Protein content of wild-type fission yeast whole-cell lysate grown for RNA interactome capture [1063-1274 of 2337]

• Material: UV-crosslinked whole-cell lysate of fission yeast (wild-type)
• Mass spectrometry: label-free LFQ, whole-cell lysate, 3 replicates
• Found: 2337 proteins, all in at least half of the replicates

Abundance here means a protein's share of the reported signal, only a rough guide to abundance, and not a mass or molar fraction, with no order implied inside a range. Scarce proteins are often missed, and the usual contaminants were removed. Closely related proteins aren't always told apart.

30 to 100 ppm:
aah1 (Alpha-amylase 1); ada1 (AMP deaminase); app1 (Protein app1); aps1 (Diphosphoinositol polyphosphate phosphohydrolase aps1); arp42 (SWI/SNF and RSC complexes subunit arp42); arp5 (Actin-like protein arp5); arp9 (SWI/SNF and RSC complexes subunit arp9); ath1 (Ataxin-2 homolog); bos1 (Protein transport protein bos1); btb2 (BTB/POZ domain-containing protein 2); caf1 (Poly(A) ribonuclease pop2); cbs2 (5'-AMP-activated protein kinase subunit gamma); ccc2 (Copper-transporting ATPase ccc2); ccr4 (CCR4-Not complex 3'-5'-exoribonuclease subunit Ccr4); ccs1 (Superoxide dismutase 1 copper chaperone); cip2 (RNA-binding post-transcriptional regulator cip2); cki3 (Casein kinase I homolog 3); clp1 (mRNA cleavage and polyadenylation factor clp1).
ctnnbl1 (Beta-catenin-like protein 1 homolog); cym1 (Presequence protease, mitochondrial); dml1 (Protein dml1); dus1 (tRNA-dihydrouridine(16/17) synthase [NAD(P)(+)]); egt2 (Hercynylcysteine sulfoxide lyase); elp1 (Elongator complex protein 1); elp3 (Elongator complex protein 3); end3 (Actin cytoskeleton-regulatory complex protein end3); exg3 (Glucan 1,3-beta-glucosidase 3); fap1 (L-pipecolate oxidase); gcn3 (Translation initiation factor eIF2B subunit alpha); gdp1 (Guanosine-diphosphatase); ggt2 (Glutathione hydrolase proenzyme 2); ght2 (High-affinity glucose transporter ght2); ght8 (Probable high-affinity hexose transporter ght8, mitochondrial); gmh2 (Probable alpha-1,2-galactosyltransferase gmh2); gmh3 (Alpha-1,2-galactosyltransferase gmh3); grn1 (GTPase grn1).
gsk3 (Protein kinase gsk3); gst3 (Glutathione S-transferase 3); his3 (Histidinol-phosphate aminotransferase); hmg1 (3-hydroxy-3-methylglutaryl-coenzyme A reductase); iec1 (INO80 complex subunit 1); isu1 (Iron sulfur cluster assembly protein 1, mitochondrial); kap114 (Importin subunit beta-5); kex1 (Pheromone-processing carboxypeptidase kex1); lsg1 (Large subunit GTPase 1); lsm3 (LSM complex subunit lsm3); lsm4 (LSM complex subunit lsm4); mas2 (Probable mitochondrial-processing peptidase subunit alpha); mcm3 (DNA replication licensing factor mcm3); mep33 (mRNA export protein 33); mlh1 (Putative MutL protein homolog 1); mmi1 (RNA binding exosome specificity factor Mmi1); mnn9 (Mannan polymerase complex subunit mnn9); mpr1 (Multistep phosphorelay regulator 1).
mud1 (UBA domain-containing protein Mud1); mug157 (Meiotically up-regulated gene 157 protein); mug58 (Uncharacterized kinase mug58); mxr1 (Probable peptide methionine sulfoxide reductase); nat1 (N-terminal acetyltransferase A complex subunit nat1); nhm1 (m7GpppX diphosphatase); nit2 (Probable hydrolase nit2); nmd3 (60S ribosomal export protein nmd3); nop2 (25S rRNA (cytosine-C(5))-methyltransferase nop2); ntp1 (Cytosolic neutral trehalase); nup189 (Nucleoporin nup189); nup61 (Nucleoporin nup61); oac1 (Mitochondrial oxaloacetate transport protein); oca3 (TPR repeat protein oca3); ogm2 (Dolichyl-phosphate-mannose--protein mannosyltransferase 2); ogm4 (Dolichyl-phosphate-mannose--protein mannosyltransferase 4); pdf1 (Palmitoyl-protein thioesterase-dolichyl pyrophosphate phosphatase fusion 1); pdp2 (PWWP domain-containing protein2).
pep12 (Syntaxin pep12); pha2 (Putative prephenate dehydratase); pho88 (SRP-independent targeting protein 3 homolog); pin1 (Peptidyl-prolyl cis-trans isomerase pin1); pmd1 (Leptomycin B resistance protein pmd1); pol5 (rDNA transcriptional regulator pol5); ppr8 (Pentatricopeptide repeat-containing protein 8, mitochondrial); prp19 (Pre-mRNA-processing factor 19); prp39 (Pre-mRNA-processing factor 39); psu1 (Probable secreted beta-glucosidase PSU1); ptl2 (Triacylglycerol lipase ptl2); qcr10 (Cytochrome b-c1 complex subunit 10); qcr9 (Cytochrome b-c1 complex subunit 9); rae1 (Poly(A)+ RNA export protein); rbk1 (Ribokinase); rli1 (Translation initiation factor rli1); rmt2 (Protein arginine N-methyltransferase 2); rnp24 (RNA-binding protein rnp24).
rpa2 (Probable DNA-directed RNA polymerase I subunit RPA2); rpa49 (DNA-directed RNA polymerase I subunit rpa49); rpb10 (DNA-directed RNA polymerases I, II, and III subunit RPABC5); rpb3 (DNA-directed RNA polymerase II subunit RPB3); rpb4 (DNA-directed RNA polymerase II subunit rpb4); rpl1702 (Large ribosomal subunit protein uL22B); rpl3002 (Large ribosomal subunit protein eL30B); rpn1301 (Proteasomal ubiquitin receptor ADRM1 homolog rpn1301); rpp103 (Large ribosomal subunit protein P1C); rps1902 (Small ribosomal subunit protein eS19B); rsc4 (Chromatin structure-remodeling complex subunit rsc4); sec18 (Vesicular-fusion protein sec18); sec231 (Protein transport protein sec23-1); sec67 (ER protein translocation subcomplex subunit sec67); sly1 (Protein sly1); smf1 (Small nuclear ribonucleoprotein F); snf7 (Vacuolar-sorting protein snf7); sou1 (Sorbose reductase sou1).
SPAC1296.01c (Phosphoacetylglucosamine mutase 2); SPAC14C4.04 (Uncharacterized protein C14C4.04); SPAC1687.19c (Queuine tRNA-ribosyltransferase catalytic subunit); SPAC16C9.01c (Uncharacterized protein C16C9.01c); SPAC16C9.04c (Putative general negative regulator of transcription C16C9.04c); SPAC17A5.13 (GTP cyclohydrolase 1); SPAC19G12.04 (Ureidoglycolate lyase); SPAC19G12.05 (Uncharacterized mitochondrial carrier C19G12.05); SPAC1D4.02c (Uncharacterized protein C1D4.02c); SPAC20G4.01 (ABC transporter domain-containing protein C20G4.01); SPAC222.08c (Uncharacterized glutaminase C222.08c); SPAC22F8.05 (Putative alpha,alpha-trehalose-phosphate synthase [UDP-forming] 100 kDa subunit); SPAC25H1.08c (Uncharacterized WD repeat-containing protein C25H1.08c); SPAC26H5.07c (Uncharacterized protein C26H5.07c); SPAC3G6.03c (dTTP/UTP pyrophosphatase); SPAC3G9.05 (Uncharacterized protein C3G9.05); SPAC4C5.01 (Uncharacterized protein C4C5.01); SPAC57A7.07c (Uncharacterized protein C57A7.07c).
SPAC5H10.05c (Uncharacterized protein C5H10.05c); SPAC694.02 (Uncharacterized helicase C694.02); SPAC806.02c (Probable cytosolic Fe-S cluster assembly factor SPAC806.02c); SPAC890.06 (Probable nucleoporin C890.06); SPAC9.02c (Uncharacterized N-acetyltransferase C9.02c); SPAC9E9.15 (Uncharacterized protein C9E9.15); SPAPB24D3.08c (Zinc-type alcohol dehydrogenase-like protein PB24D3.08c); SPAPJ696.02 (SH3 domain-containing protein PJ696.02); SPBC106.03 (UPF0744 protein C106.03); SPBC119.12 (GRIP domain-containing protein C119.12); SPBC119.15 (GPN-loop GTPase 1); SPBC12C2.03c (Uncharacterized FAD-binding protein C12C2.03c); SPBC13G1.09 (Uncharacterized protein C13G1.09); SPBC16E9.02c (CUE domain-containing protein 5); SPBC16E9.09c (Uncharacterized membrane protein C16E9.09c); SPBC1709.19c (NifU-like protein C1709.19c); SPBC1711.12 (Dipeptidyl-peptidase 5); SPBC1773.01 (Uncharacterized WD repeat-containing protein C1773.01).
SPBC18A7.01 (Uncharacterized peptidase C18A7.01); SPBC21H7.03c (Thiamine-repressible acid phosphatase SPBC21H7.03c); SPBC25B2.10 (Universal stress protein A family protein C25B2.10); SPBC29A10.12 (Coiled-coil domain-containing protein 124 homolog); SPBC29A3.09c (Uncharacterized ABC transporter ATP-binding protein C29A3.09c); SPBC2G5.01 (UPF0674 endoplasmic reticulum membrane protein C2G5.01); SPBC3D6.06c (Ribose-phosphate pyrophosphokinase 5); SPBC4.03c (Uncharacterized protein C4.03c); SPBC428.15 (Uncharacterized GTP-binding protein C428.15); SPBC713.09 (Uncharacterized protein C713.09); SPBC725.05c (Uncharacterized pyrophosphatase/phosphodiesterase C725.05c); SPBC800.12c (Uncharacterized ubiquitin-like protein C800.12c); SPBC8E4.01c (Putative inorganic phosphate transporter C8E4.01c); SPBC947.15c (Probable NADH-ubiquinone oxidoreductase C947.15c, mitochondrial); SPBP8B7.15c (Uncharacterized RING finger protein P8B7.15c); SPCC1235.01 (Uncharacterized protein C1235.01); SPCC1281.06c (Probable acyl-CoA desaturase); SPCC1450.12 (PX domain-containing protein C1450.12).
SPCC162.02c (Uncharacterized protein C162.02c); SPCC162.03 (Uncharacterized oxidoreductase C162.03); SPCC18.17c (Uncharacterized protein C18.17c); SPCC191.01 (Uncharacterized protein C191.01); SPCC553.06 (Uncharacterized protein C553.06); SPCC576.02 (Uncharacterized protein C576.02); SPCC594.02c (Uncharacterized protein C594.02c); SPCC70.08c (Uncharacterized methyltransferase C70.08c); ssd1 (Succinate-semialdehyde dehydrogenase [NADP(+)] 1); sua7 (Transcription initiation factor IIB); tam11 (Uncharacterized protein tam11); tcd1 (tRNA threonylcarbamoyladenosine dehydratase); tfs1 (Transcription elongation factor S-II); tif224 (Translation initiation factor eIF2B subunit delta); tif412 (ATP-dependent RNA helicase fal1); tim17 (Mitochondrial import inner membrane translocase subunit tim17); tim50 (Mitochondrial import inner membrane translocase subunit tim50); tip41 (Type 2A phosphatase activator tip41).
tma22 (Translation machinery-associated protein 22); ubc8 (Ubiquitin-conjugating enzyme E2 8); ucp6 (UBA domain-containing protein 6); urk1 (Uridine kinase); utp15 (U3 small nucleolar RNA-associated protein 15); utp5 (U3 small nucleolar RNA-associated protein 5); vac8 (Vacuolar protein 8); vps10 (Vacuolar protein sorting/targeting protein 10); vps17 (Vacuolar protein sorting-associated protein 17); vps4 (Suppressor protein of bem1/bed5 double mutants); ykt6 (Synaptobrevin homolog ykt6); ypt2 (GTP-binding protein ypt2).

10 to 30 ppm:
amk2 (5'-AMP-activated protein kinase subunit beta); ase1 (Anaphase spindle elongation protein 1); bcp1 (Peroxiredoxin bcp1); cbc1 (Nuclear cap-binding protein subunit 1); cns1 (Hsp70/Hsp90 co-chaperone cns1); cwp1 (Protein farnesyltransferase/geranylgeranyltransferase type-1 subunit alpha); did4 (ESCRT-III complex subunit did4); hsf1 (Heat shock factor protein); mal3 (Microtubule integrity protein mal3); omh1 (O-glycoside alpha-1,2-mannosyltransferase omh1); pi048 (Uncharacterized alpha-1,2-galactosyltransferase C8D2.17); rpl102 (Large ribosomal subunit protein uL1A); SPAC22E12.18 (Uncharacterized protein C22E12.18); SPAPB1A10.16 (Uncharacterized protein PB1A10.16, mitochondrial); SPBC1347.09 (Uncharacterized methyltransferase C1347.09); SPCC4G3.13c (CUE domain-containing protein 4, mitochondrial); spt4 (Transcription elongation factor spt4); sst4 (Vacuolar protein sorting-associated protein 27); trm140 (tRNA N(3)-methylcytidine methyltransferase trm140); tsr2 (Pre-rRNA-processing protein tsr2).